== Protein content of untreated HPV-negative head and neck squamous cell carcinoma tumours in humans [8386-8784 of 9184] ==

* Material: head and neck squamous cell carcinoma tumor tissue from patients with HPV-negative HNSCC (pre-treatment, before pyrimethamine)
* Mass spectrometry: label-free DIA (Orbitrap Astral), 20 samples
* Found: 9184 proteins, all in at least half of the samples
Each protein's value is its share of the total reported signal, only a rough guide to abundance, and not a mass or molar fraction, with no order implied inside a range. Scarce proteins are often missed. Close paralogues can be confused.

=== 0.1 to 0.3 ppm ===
Lactosylceramide 4-alpha-galactosyltransferase (A4GALT) [Q9NPC4]; Activator of basal transcription 1 (ABT1) [Q9ULW3]; Actin-related protein 6 (ACTR6) [Q9GZN1]; Adhesion G protein-coupled receptor G3 (ADGRG3) [Q86Y34]; Cytosolic carboxypeptidase 1 (AGTPBP1) [Q9UPW5]; Interferon-inducible protein AIM2 (AIM2) [O14862]; RAC-gamma serine/threonine-protein kinase (AKT3) [Q9Y243]; Anaphase-promoting complex subunit 16 (ANAPC16) [Q96DE5]; Ankyrin repeat domain-containing protein 46 (ANKRD46) [Q86W74]; Diamine oxidase [copper-containing] (AOC1) [P19801]; Arf-GAP with SH3 domain, ANK repeat and PH domain-containing protein 3 (ASAP3) [Q8TDY4]; Ankyrin repeat and SOCS box protein 3 (ASB3) [Q9Y575]; Cysteine protease ATG4A (ATG4A) [Q8WYN0]; 5-azacytidine-induced protein 2 (AZI2) [Q9H6S1]; N-acetyllactosaminide beta-1,3-N-acetylglucosaminyltransferase 3 (B3GNT3) [Q9Y2A9]; Beta-1,4-glucuronyltransferase 1 (B4GAT1) [O43505]; Protein BANP (BANP) [Q8N9N5]; BCL2/adenovirus E1B 19 kDa protein-interacting protein 3-like (BNIP3L) [O60238]; 18S rRNA (guanine-N(7))-methyltransferase (BUD23) [O43709]; Uncharacterized protein C6orf141 (C6orf141) [Q5SZD1]; Bombesin receptor-activated protein C6orf89 (C6orf89) [Q6UWU4]; UPF0415 protein C7orf25 (C7orf25) [Q9BPX7]; Carbonic anhydrase 13 (CA13) [Q8N1Q1]; Chromobox protein homolog 8 (CBX8) [Q9HC52]; Coiled-coil domain-containing protein 92 (CCDC92) [Q53HC0]; C-C motif chemokine 5 (CCL5) [P13501]; Cyclin-L1 (CCNL1) [Q9UK58]; Cyclin-dependent kinase 11A (CDK11A) [Q9UQ88].
Mitochondrial tRNA methylthiotransferase CDK5RAP1 (CDK5RAP1) [Q96SZ6]; Cell adhesion molecule CEACAM6 (CEACAM6) [P40199]; CCAAT/enhancer-binding protein alpha (CEBPA) [P49715]; Centrosomal protein of 76 kDa (CEP76) [Q8TAP6]; Cell growth regulator with EF hand domain protein 1 (CGREF1) [Q99674]; Chromodomain-helicase-DNA-binding protein 6 (CHD6) [Q8TD26]; Chitinase-3-like protein 2 (CHI3L2) [Q15782]; Carbohydrate sulfotransferase 7 (CHST7) [Q9NS84]; Consortin (CNST) [Q6PJW8]; Cytochrome c oxidase assembly protein COX11, mitochondrial (COX11) [Q9Y6N1]; Carboxypeptidase Z (CPZ) [Q66K79]; Protein crumbs homolog 3 (CRB3) [Q9BUF7]; CUE domain-containing protein 1 (CUEDC1) [Q9NWM3]; Pre-mRNA-splicing factor CWC25 homolog (CWC25) [Q9NXE8]; Protocadherin-16 (DCHS1) [Q96JQ0]; Putative ATP-dependent DNA helicase DDX11-like protein 8 (DDX11L8) [A8MPP1]; Dehydrogenase/reductase SDR family member 13 (DHRS13) [Q6UX07]; ATP-dependent RNA helicase DHX33 (DHX33) [Q9H6R0]; DIS3-like exonuclease 1 (DIS3L) [Q8TF46]; DNA (cytosine-5)-methyltransferase 3A (DNMT3A) [Q9Y6K1]; Enoyl-CoA hydratase domain-containing protein 2, mitochondrial (ECHDC2) [Q86YB7]; ETS homologous factor (EHF) [Q9NZC4]; ETS-related transcription factor Elf-2 (ELF2) [Q15723]; Enhancer of polycomb homolog 2 (EPC2) [Q52LR7]; Serine/threonine-protein kinase/endoribonuclease IRE1 (ERN1) [O75460]; Espin (ESPN) [B1AK53]; Splicing factor ESS-2 homolog (ESS2) [Q96DF8]; Ecotropic viral integration site 5 protein homolog (EVI5) [O60447].
Histone-lysine N-methyltransferase EZH2 (EZH2) [Q15910]; Protein FAM117B (FAM117B) [Q6P1L5]; Protein FAM210B, mitochondrial (FAM210B) [Q96KR6]; F-box/WD repeat-containing protein 9 (FBXW9) [Q5XUX1]; Ficolin-2 (FCN2) [Q15485]; Fibroblast growth factor 2 (FGF2) [P09038]; Fin bud initiation factor homolog (FIBIN) [Q8TAL6]; Protein c-Fos (FOS) [P01100]; Fucose mutarotase (FUOM) [A2VDF0]; Furin (FURIN) [P09958]; GATA zinc finger domain-containing protein 1 (GATAD1) [Q8WUU5]; Glucose-fructose oxidoreductase domain-containing protein 2 (GFOD2) [Q3B7J2]; Glutathione hydrolase 7 (GGT7) [Q9UJ14]; Glucose-induced degradation protein 4 homolog (GID4) [Q8IVV7]; G patch domain-containing protein 11 (GPATCH11) [Q8N954]; GrpE protein homolog 2, mitochondrial (GRPEL2) [Q8TAA5]; Transcription factor IIIA (GTF3A) [Q92664]; Hyccin 2 (HYCC2) [Q8IXS8]; Intraflagellar transport protein 88 homolog (IFT88) [Q13099]; Immunoglobulin heavy variable 4-4 (IGHV4-4) [A0A075B6R2]; Zinc finger protein Helios (IKZF2) [Q9UKS7]; INO80 complex subunit B (INO80B) [Q9C086]; IQ motif and SEC7 domain-containing protein 2 (IQSEC2) [Q5JU85]; Inositol 1,4,5-triphosphate receptor associated 1 (IRAG1) [Q9Y6F6]; Iron-sulfur cluster assembly 1 homolog, mitochondrial (ISCA1) [Q9BUE6]; Junctional adhesion molecule-like (JAML) [Q86YT9]; Junction-mediating and -regulatory protein (JMY) [Q8N9B5]; KAT8 regulatory NSL complex subunit 2 (KANSL2) [Q9H9L4].
KAT8 regulatory NSL complex subunit 3 (KANSL3) [Q9P2N6]; BTB/POZ domain-containing protein KCTD11 (KCTD11) [Q693B1]; BTB/POZ domain-containing protein KCTD18 (KCTD18) [Q6PI47]; Kell blood group glycoprotein (KEL) [P23276]; Kinesin-like protein KIF22 (KIF22) [Q14807]; Krueppel-like factor 4 (KLF4) [O43474]; Histone-lysine N-methyltransferase 2C (KMT2C) [Q8NEZ4]; Kynurenine--oxoglutarate transaminase 1 (KYAT1) [Q16773]; tRNA wybutosine-synthesizing protein 4 (LCMT2) [O60294]; Leucine-rich repeat-containing protein 14 (LRRC14) [Q15048]; MAP kinase-activating death domain protein (MADD) [Q8WXG6]; Transcription factor MafG (MAFG) [O15525]; Membrane-associated guanylate kinase, WW and PDZ domain-containing protein 3 (MAGI3) [Q5TCQ9]; Mitogen-activated protein kinase kinase kinase 3 (MAP3K3) [Q99759]; Mitogen-activated protein kinase kinase kinase 8 (MAP3K8) [P41279]; Muscleblind-like protein 2 (MBNL2) [Q5VZF2]; Mediator of RNA polymerase II transcription subunit 26 (MED26) [O95402]; Mediator of RNA polymerase II transcription subunit 31 (MED31) [Q9Y3C7]; Mid1-interacting protein 1 (MID1IP1) [Q9NPA3]; Matrix metalloproteinase-25 (MMP25) [Q9NPA2]; Membrane-spanning 4-domains subfamily A member 6A (MS4A6A) [Q9H2W1]; Methionyl-tRNA formyltransferase, mitochondrial (MTFMT) [Q96DP5]; Mitochondrial ribosome-associated GTPase 2 (MTG2) [Q9H4K7]; Condensin-2 complex subunit H2 (NCAPH2) [Q6IBW4]; Nuclear receptor coactivator 6 (NCOA6) [Q14686]; Complex I intermediate-associated protein 30, mitochondrial (NDUFAF1) [Q9Y375]; Nuclear factor of activated T-cells 5 (NFAT5) [O94916]; NIPA-like protein 2 (NIPAL2) [Q9H841].
7-methylguanosine phosphate-specific 5'-nucleotidase (NT5C3B) [Q969T7]; Opioid growth factor receptor-like protein 1 (OGFRL1) [Q5TC84]; tRNA N6-adenosine threonylcarbamoyltransferase, mitochondrial (OSGEPL1) [Q9H4B0]; PPP2R1A-PPP2R2A-interacting phosphatase regulator 1 (PABIR1) [Q96E09]; PAN2-PAN3 deadenylation complex catalytic subunit PAN2 (PAN2) [Q504Q3]; Poly(A) polymerase gamma (PAPOLG) [Q9BWT3]; POZ-, AT hook-, and zinc finger-containing protein 1 (PATZ1) [Q9HBE1]; Protocadherin beta-10 (PCDHB10) [Q9UN67]; Protocadherin beta-14 (PCDHB14) [Q9Y5E9]; Programmed cell death protein 2 (PDCD2) [Q16342]; Peroxisomal targeting signal 2 receptor (PEX7) [O00628]; Peptidoglycan recognition protein 3 (PGLYRP3) [Q96LB9]; CDP-diacylglycerol--glycerol-3-phosphate 3-phosphatidyltransferase, mitochondrial (PGS1) [Q32NB8]; E3 SUMO-protein ligase PIAS4 (PIAS4) [Q8N2W9]; Phosphatidylinositol 4-phosphate 3-kinase C2 domain-containing subunit beta (PIK3C2B) [O00750]; Phosphatidylinositol 4,5-bisphosphate 3-kinase catalytic subunit gamma isoform (PIK3CG) [P48736]; Type 2 phosphatidylinositol 4,5-bisphosphate 4-phosphatase (PIP4P2) [Q8N4L2]; E3 ubiquitin-protein ligase Praja-1 (PJA1) [Q8NG27]; Inactive phospholipase C-like protein 1 (PLCL1) [Q15111]; Pleckstrin homology domain-containing family A member 3 (PLEKHA3) [Q9HB20]; Pleckstrin homology domain-containing family A member 6 (PLEKHA6) [Q9Y2H5]; Pleckstrin homology domain-containing family M member 1 (PLEKHM1) [Q9Y4G2]; DNA polymerase delta subunit 4 (POLD4) [Q9HCU8]; Apoptosis-stimulating of p53 protein 1 (PPP1R13B) [Q96KQ4]; Protein kinase C zeta type (PRKCZ) [Q05513]; Pseudouridylate synthase PUS7L (PUS7L) [Q9H0K6]; R3H domain-containing protein 1 (R3HDM1) [Q15032]; Rap guanine nucleotide exchange factor 2 (RAPGEF2) [Q9Y4G8].
Ras association domain-containing protein 4 (RASSF4) [Q9H2L5]; Ribonucleoprotein PTB-binding 2 (RAVER2) [Q9HCJ3]; DNA endonuclease RBBP8 (RBBP8) [Q99708]; Refilin-A (RFLNA) [Q6ZTI6]; Refilin-B (RFLNB) [Q8N5W9]; Rhomboid domain-containing protein 3 (RHBDD3) [Q9Y3P4]; E3 ubiquitin-protein ligase RNF220 (RNF220) [Q5VTB9]; RNA-binding region-containing protein 3 (RNPC3) [Q96LT9]; Retinitis pigmentosa 9 protein (RP9) [Q8TA86]; Pseudouridylate synthase RPUSD4, mitochondrial (RPUSD4) [Q96CM3]; RNA polymerase I-specific transcription initiation factor RRN3 (RRN3) [Q9NYV6]; RWD domain-containing protein 2B (RWDD2B) [P57060]; SAM domain-containing protein SAMSN-1 (SAMSN1) [Q9NSI8]; NAD(+) hydrolase SARM1 (SARM1) [Q6SZW1]; Epithelial sodium channel subunit beta (SCNN1B) [P51168]; SEC14-like protein 4 (SEC14L4) [Q9UDX3]; Ethanolaminephosphotransferase 1 (SELENOI) [Q9C0D9]; Sentrin-specific protease 2 (SENP2) [Q9HC62]; Secretion-regulating guanine nucleotide exchange factor (SERGEF) [Q9UGK8]; Serine incorporator 1 (SERINC1) [Q9NRX5]; Small G protein signaling modulator 3 (SGSM3) [Q96HU1]; SH2 domain-containing protein 3C (SH2D3C) [Q8N5H7]; SH3 domain-containing protein 21 (SH3D21) [A4FU49]; SH3 domain-containing YSC84-like protein 1 (SH3YL1) [Q96HL8]; Signal-regulatory protein gamma (SIRPG) [Q9P1W8]; NAD-dependent protein deacetylase sirtuin-1 (SIRT1) [Q96EB6]; SLAM family member 8 (SLAMF8) [Q9P0V8]; Equilibrative nucleoside transporter 3 (SLC29A3) [Q9BZD2].
Solute carrier family 2, facilitated glucose transporter member 6 (SLC2A6) [Q9UGQ3]; Zinc transporter ZIP6 (SLC39A6) [Q13433]; Sodium-dependent multivitamin transporter (SLC5A6) [Q9Y289]; Sodium- and chloride-dependent glycine transporter 1 (SLC6A9) [P48067]; Sodium/hydrogen exchanger 7 (SLC9A7) [Q96T83]; Sphingomyelin phosphodiesterase (SMPD1) [P17405]; snRNA-activating protein complex subunit 4 (SNAPC4) [Q5SXM2]; Sorting nexin-13 (SNX13) [Q9Y5W8]; Sorting nexin-20 (SNX20) [Q7Z614]; Sorting nexin-21 (SNX21) [Q969T3]; Kinetochore protein Spc25 (SPC25) [Q9HBM1]; Sphingosine kinase 2 (SPHK2) [Q9NRA0]; Osteopontin (SPP1) [P10451]; Protein sprouty homolog 4 (SPRY4) [Q9C004]; Protein SPT2 homolog (SPTY2D1) [Q68D10]; Serine/arginine-rich splicing factor 8 (SRSF8) [Q9BRL6]; STARD3 N-terminal-like protein (STARD3NL) [O95772]; Signal transducer and activator of transcription 4 (STAT4) [Q14765]; TBC1 domain family member 25 (TBC1D25) [Q3MII6]; TBC1 domain family member 7 (TBC1D7) [Q9P0N9]; Transcription elongation factor A protein-like 1 (TCEAL1) [Q15170]; Terminal nucleotidyltransferase 4B (TENT4B) [Q8NDF8]; Telomeric repeat-binding factor 1 (TERF1) [P54274]; Transforming growth factor beta-2 proprotein (TGFB2) [P61812]; Tight junction protein ZO-3 (TJP3) [O95049]; Transmembrane protein 161A (TMEM161A) [Q9NX61]; Trinucleotide repeat-containing gene 6A protein (TNRC6A) [Q8NDV7]; E3 ubiquitin-protein ligase TRIM13 (TRIM13) [O60858].
Zinc finger protein RFP (TRIM27) [P14373]; Tripartite motif-containing protein 59 (TRIM59) [Q8IWR1]; Mitochondrial tRNA-specific 2-thiouridylase 1 (TRMU) [O75648]; UBAP1-MVB12-associated (UMA)-domain containing protein 1 (UMAD1) [C9J7I0]; Tubulinyl-Tyr carboxypeptidase 1 (VASH1) [Q7L8A9]; Guanine nucleotide exchange factor VAV3 (VAV3) [Q9UKW4]; Protein N-lysine methyltransferase METTL21D (VCPKMT) [Q9H867]; VPS9 domain-containing protein 1 (VPS9D1) [Q9Y2B5]; Serine/threonine-protein kinase VRK3 (VRK3) [Q8IV63]; WW domain-binding protein 4 (WBP4) [O75554]; WD repeat, SAM and U-box domain-containing protein 1 (WDSUB1) [Q8N9V3]; WD and tetratricopeptide repeats protein 1 (WDTC1) [Q8N5D0]; YEATS domain-containing protein 2 (YEATS2) [Q9ULM3]; Protein YIPF2 (YIPF2) [Q9BWQ6]; Zinc finger and BTB domain-containing protein 38 (ZBTB38) [Q8NAP3]; Zinc finger and BTB domain-containing protein 43 (ZBTB43) [O43298]; Zinc finger and BTB domain-containing protein 5 (ZBTB5) [O15062]; Probable ribonuclease ZC3H12D (ZC3H12D) [A2A288]; Zinc finger CCHC-type and RNA-binding motif-containing protein 1 (ZCRB1) [Q8TBF4]; Zinc finger C3H1 domain-containing protein (ZFC3H1) [O60293]; Zinc finger protein ZFP2 (ZFP2) [Q6ZN57]; Zinc finger protein 184 (ZNF184) [Q99676]; Zinc finger protein 316 (ZNF316) [A6NFI3]; Zinc finger protein 618 (ZNF618) [Q5T7W0].

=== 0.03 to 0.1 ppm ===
ATP-binding cassette sub-family C member 10 (ABCC10) [Q5T3U5]; ADAM DEC1 (ADAMDEC1) [O15204]; A disintegrin and metalloproteinase with thrombospondin motifs 4 (ADAMTS4) [O75173]; Adenylate cyclase type 9 (ADCY9) [O60503]; Alpha-ketoglutarate-dependent dioxygenase alkB homolog 7, mitochondrial (ALKBH7) [Q9BT30]; tRNA (carboxymethyluridine(34)-5-O)-methyltransferase ALKBH8 (ALKBH8) [Q96BT7]; Hydroperoxide isomerase ALOXE3 (ALOXE3) [Q9BYJ1]; Angiopoietin-2 (ANGPT2) [O15123]; Ankyrin repeat domain-containing protein 39 (ANKRD39) [Q53RE8]; Sarcoplasmic/endoplasmic reticulum calcium ATPase regulator ARLN (ARLN) [Q8WVX3]; Armadillo repeat-containing protein 5 (ARMC5) [Q96C12]; Splicing regulator ARVCF (ARVCF) [O00192]; Bone morphogenetic protein receptor type-2 (BMPR2) [Q13873].
UPF0461 protein C5orf24 (C5orf24) [Q7Z6I8]; Guanine nucleotide exchange factor C9orf72 (C9orf72) [Q96LT7]; Caspase recruitment domain-containing protein 11 (CARD11) [Q9BXL7]; Cytosolic arginine sensor for mTORC1 subunit 2 (CASTOR2) [A6NHX0]; Coiled-coil domain-containing protein 126 (CCDC126) [Q96EE4]; Coiled-coil domain-containing protein 28A (CCDC28A) [Q8IWP9]; Centrosomal protein CCDC61 (CCDC61) [Q9Y6R9]; Coiled-coil domain-containing protein 71L (CCDC71L) [Q8N9Z2]; Cyclin-D1-binding protein 1 (CCNDBP1) [O95273]; CD70 antigen (CD70) [P32970]; Cadherin-2 (CDH2) [P19022]; Centrosomal protein of 57 kDa (CEP57) [Q86XR8]; Centrosomal protein of 78 kDa (CEP78) [Q5JTW2].
Cingulin-like protein 1 (CGNL1) [Q0VF96]; Carbohydrate sulfotransferase 2 (CHST2) [Q9Y4C5]; C-type lectin domain family 4 member A (CLEC4A) [Q9UMR7]; C-type lectin domain family 5 member A (CLEC5A) [Q9NY25]; Cytochrome c oxidase assembly protein COX16 homolog, mitochondrial (COX16) [Q9P0S2]; D-ribitol-5-phosphate cytidylyltransferase (CRPPA) [A4D126]; CREB-regulated transcription coactivator 1 (CRTC1) [Q6UUV9]; Cytochrome P450 2U1 (CYP2U1) [Q7Z449]; DDB1- and CUL4-associated factor 5 (DCAF5) [Q96JK2]; DENN domain-containing protein 11 (DENND11) [A4D1U4]; Diphthine--ammonia ligase (DPH6) [Q7L8W6]; Ribonuclease 3 (DROSHA) [Q9NRR4]; Desmoglein-4 (DSG4) [Q86SJ6].
Cytosolic endo-beta-N-acetylglucosaminidase (ENGASE) [Q8NFI3]; Epigen (EPGN) [Q6UW88]; Separin (ESPL1) [Q14674]; Pseudokinase FAM20A (FAM20A) [Q96MK3]; Protein FAM219A (FAM219A) [Q8IW50]; Probable fibrosin-1 (FBRS) [Q9HAH7]; F-box/LRR-repeat protein 3 (FBXL3) [Q9UKT7]; F-box/LRR-repeat protein 6 (FBXL6) [Q8N531]; F-box only protein 11 (FBXO11) [Q86XK2]; F-BAR domain only protein 1 (FCHO1) [O14526]; Fibrinogen-like protein 1 (FGL1) [Q08830]; Follistatin-related protein 3 (FSTL3) [O95633]; Galactose-3-O-sulfotransferase 4 (GAL3ST4) [Q96RP7].
Growth arrest-specific protein 1 (GAS1) [P54826]; Guided entry of tail-anchored proteins factor 1 (GET1) [O00258]; Gametogenetin-binding protein 2 (GGNBP2) [Q9H3C7]; Glutathione hydrolase 6 (GGT6) [Q6P531]; Gap junction beta-3 protein (GJB3) [O75712]; Vasculin-like protein 1 (GPBP1L1) [Q9HC44]; GPN-loop GTPase 2 (GPN2) [Q9H9Y4]; GPN-loop GTPase 3 (GPN3) [Q9UHW5]; G-protein coupled receptor family C group 5 member C (GPRC5C) [Q9NQ84]; E3 ubiquitin-protein ligase HACE1 (HACE1) [Q8IYU2]; Histone deacetylase 5 (HDAC5) [Q9UQL6]; HLA class II histocompatibility antigen, DO alpha chain (HLA-DOA) [P06340]; Homeobox and leucine zipper protein Homez (HOMEZ) [Q8IX15].
Intraflagellar transport protein 122 homolog (IFT122) [Q9HBG6]; Intraflagellar transport protein 140 homolog (IFT140) [Q96RY7]; Immunoglobulin superfamily member 6 (IGSF6) [O95976]; INO80 complex subunit C (INO80C) [Q6PI98]; Inositol polyphosphate-5-phosphatase A (INPP5A) [Q14642]; Kazrin (KAZN) [Q674X7]; Keratinocyte differentiation factor 1 (KDF1) [Q8NAX2]; Lysine-specific demethylase 6A (KDM6A) [O15550]; Lysine-rich coiled-coil protein 1 (KRCC1) [Q9NPI7]; La-related protein 6 (LARP6) [Q9BRS8]; Probable D-lactate dehydrogenase, mitochondrial (LDHD) [Q86WU2]; Leukocyte immunoglobulin-like receptor subfamily A member 3 (LILRA3) [Q8N6C8]; Protein lin-54 homolog (LIN54) [Q6MZP7].
Leucine-rich repeats and immunoglobulin-like domains protein 1 (LRIG1) [Q96JA1]; Transforming growth factor beta activator LRRC32 (LRRC32) [Q14392]; Leukotriene B4 receptor 1 (LTB4R) [Q15722]; Transcription factor MafF (MAFF) [Q9ULX9]; Dual specificity mitogen-activated protein kinase kinase 5 (MAP2K5) [Q13163]; S-adenosylmethionine synthase isoform type-1 (MAT1A) [Q00266]; Mediator of RNA polymerase II transcription subunit 25 (MED25) [Q71SY5]; Myocyte-specific enhancer factor 2C (MEF2C) [Q06413]; Methionine aminopeptidase 1D, mitochondrial (METAP1D) [Q6UB28]; Major facilitator superfamily domain-containing protein 3 (MFSD3) [Q96ES6]; E3 ubiquitin-protein ligase MIB2 (MIB2) [Q96AX9]; Protein MIS12 homolog (MIS12) [Q9H081]; Protein MMS22-like (MMS22L) [Q6ZRQ5].
Metallophosphoesterase 1 (MPPE1) [Q53F39]; Transcription termination factor 3, mitochondrial (MTERF3) [Q96E29]; Mitochondrial nucleoid-associated protein 1 (MTNAP1) [Q9BSJ5]; Microtubule-associated tumor suppressor 1 (MTUS1) [Q9ULD2]; Mucin-20 (MUC20) [Q8N307]; Bifunctional heparan sulfate N-deacetylase/N-sulfotransferase 2 (NDST2) [P52849]; Serine/threonine-protein kinase Nek3 (NEK3) [P51956]; Carboxyl-terminal PDZ ligand of neuronal nitric oxide synthase protein (NOS1AP) [O75052]; Nostrin (NOSTRIN) [Q8IVI9]; GATOR1 complex protein NPRL3 (NPRL3) [Q12980]; Uridine diphosphate glucose pyrophosphatase NUDT22 (NUDT22) [Q9BRQ3]; Dehydrodolichyl diphosphate synthase complex subunit NUS1 (NUS1) [Q96E22]; Olfactomedin-like protein 2A (OLFML2A) [Q68BL7].
Oxidoreductase NAD-binding domain-containing protein 1 (OXNAD1) [Q96HP4]; Phenazine biosynthesis-like domain-containing protein (PBLD) [P30039]; Poly(rC)-binding protein 4 (PCBP4) [P57723]; Pecanex-like protein 3 (PCNX3) [Q9H6A9]; cGMP-specific 3',5'-cyclic phosphodiesterase (PDE5A) [O76074]; All trans-polyprenyl-diphosphate synthase PDSS2 (PDSS2) [Q86YH6]; Peroxisome assembly protein 26 (PEX26) [Q7Z412]; GPI inositol-deacylase (PGAP1) [Q75T13]; Peptidoglycan recognition protein 4 (PGLYRP4) [Q96LB8]; PHD finger protein 20-like protein 1 (PHF20L1) [A8MW92]; PRKCA-binding protein (PICK1) [Q9NRD5]; PTB-containing, cubilin and LRP1-interacting protein (PID1) [Q7Z2X4]; Phosphoinositide 3-kinase regulatory subunit 5 (PIK3R5) [Q8WYR1].
Homeobox protein PKNOX1 (PKNOX1) [P55347]; 85/88 kDa calcium-independent phospholipase A2 (PLA2G6) [O60733]; Patatin-like phospholipase domain-containing protein 2 (PNPLA2) [Q96AD5]; DNA polymerase epsilon subunit 4 (POLE4) [Q9NR33]; PR domain zinc finger protein 1 (PRDM1) [O75626]; Protein PRR14L (PRR14L) [Q5THK1]; Parathyroid hormone-related protein (PTHLH) [P12272]; R3H and coiled-coil domain-containing protein 1 (R3HCC1) [Q9Y3T6]; Ras-related protein Rab-28 (RAB28) [P51157]; Cell cycle checkpoint protein RAD17 (RAD17) [O75943]; Helicase ARIP4 (RAD54L2) [Q9Y4B4]; Receptor activity-modifying protein 2 (RAMP2) [O60895]; E3 ubiquitin-protein ligase rififylin (RFFL) [Q8WZ73].
Regulator of G-protein signaling 20 (RGS20) [O76081]; Rab-interacting lysosomal protein (RILP) [Q96NA2]; E3 ubiquitin-protein ligase RNF10 (RNF10) [Q8N5U6]; Mitochondrial mRNA pseudouridine synthase RPUSD3 (RPUSD3) [Q6P087]; Store-operated calcium entry-associated regulatory factor (SARAF) [Q96BY9]; Protein salvador homolog 1 (SAV1) [Q9H4B6]; Scavenger receptor class B member 1 (SCARB1) [Q8WTV0]; Sentrin-specific protease 6 (SENP6) [Q9GZR1]; SKA complex subunit 1 (SKA1) [Q96BD8]; CMP-sialic acid transporter (SLC35A1) [P78382]; Sodium/myo-inositol cotransporter (SLC5A3) [P53794]; Sodium/hydrogen exchanger 9B2 (SLC9B2) [Q86UD5]; Sushi, nidogen and EGF-like domain-containing protein 1 (SNED1) [Q8TER0].
Transcription factor SOX-4 (SOX4) [Q06945]; Signal peptide peptidase-like 3 (SPPL3) [Q8TCT6]; Sarcospan (SSPN) [Q14714]; Syntaxin-binding protein 4 (STXBP4) [Q6ZWJ1]; Synaptotagmin-like protein 4 (SYTL4) [Q96C24]; Transcriptional adapter 1 (TADA1) [Q96BN2]; TAF5-like RNA polymerase II p300/CBP-associated factor-associated factor 65 kDa subunit 5L (TAF5L) [O75529]; TBC1 domain family member 16 (TBC1D16) [Q8TBP0]; T-complex protein 11-like protein 2 (TCP11L2) [Q8N4U5]; Transcriptional enhancer factor TEF-1 (TEAD1) [P28347]; Teneurin-3 (TENM3) [Q9P273]; Thrombospondin type-1 domain-containing protein 1 (THSD1) [Q9NS62]; Transmembrane and coiled-coil domains protein 1 (TMCC1) [O94876].
Membralin (TMEM259) [Q4ZIN3]; Transmembrane protein 45B (TMEM45B) [Q96B21]; Tumor necrosis factor alpha-induced protein 8-like protein 1 (TNFAIP8L1) [Q8WVP5]; Tonsoku-like protein (TONSL) [Q96HA7]; Taperin (TPRN) [Q4KMQ1]; TNF receptor-associated factor 3 (TRAF3) [Q13114]; Trem-like transcript 1 protein (TREML1) [Q86YW5]; Tetratricopeptide repeat protein 12 (TTC12) [Q9H892]; Tetratricopeptide repeat protein 33 (TTC33) [Q6PID6]; S-adenosyl-L-methionine-dependent tRNA 4-demethylwyosine synthase TYW1 (TYW1) [Q9NV66]; Ubiquinol-cytochrome c reductase complex assembly factor 4 (UQCC4) [Q4G0I0]; Ubiquitin carboxyl-terminal hydrolase 30 (USP30) [Q70CQ3]; Ubiquitin carboxyl-terminal hydrolase 54 (USP54) [Q70EL1].
WD repeat-containing protein 20 (WDR20) [Q8TBZ3]; Winged helix repair factor 1 (WHR1) [P49842]; DNA repair protein complementing XP-A cells (XPA) [P23025]; Xylosyltransferase 1 (XYLT1) [Q86Y38]; Palmitoyltransferase ZDHHC8 (ZDHHC8) [Q9ULC8]; Zinc finger FYVE domain-containing protein 9 (ZFYVE9) [O95405]; Zinc finger MYM-type protein 1 (ZMYM1) [Q5SVZ6]; Zinc finger protein 217 (ZNF217) [O75362]; Zinc finger protein 672 (ZNF672) [Q499Z4]; ZZ-type zinc finger-containing protein 3 (ZZZ3) [Q8IYH5].